== MTK1 Methylthioribose kinase 1, Oryza sativa [Q7XR61] ==

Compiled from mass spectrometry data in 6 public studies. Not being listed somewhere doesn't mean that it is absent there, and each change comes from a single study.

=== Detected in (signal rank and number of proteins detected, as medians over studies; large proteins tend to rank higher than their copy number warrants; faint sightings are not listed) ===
- seedling	#710 of 4200 (1 study)
- leaf	#1200 of 6200 (5 studies, 780 to 3000)
- leaf (Oryza sativa with Magnaporthe oryzae)	#830 of 1600 (1 study)

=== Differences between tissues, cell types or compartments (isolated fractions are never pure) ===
- seed vs leaf — Oryza sativa — 5.1× lower (n=3)